Title: Gallus gallus TRMT11 (tRNA (guanine(10)-N2)-methyltransferase homolog) [A0A3Q2TT15]

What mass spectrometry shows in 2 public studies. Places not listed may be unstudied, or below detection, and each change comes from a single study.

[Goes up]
- day 15 vs day 1 of chondrogenic culture [chondrogenic micromass cultures from chicken embryonic limb bud chondroprogenitor cells]: 1.7-fold (n=3)
- day 6 vs day 1 of chondrogenic culture [chondrogenic micromass cultures from chicken embryonic limb bud chondroprogenitor cells]: 1.7-fold (n=3)

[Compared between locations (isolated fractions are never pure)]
- migrasomes (trypsin) vs cell body [Gallus gallus embryo cells]: 1.3-fold higher (n=2)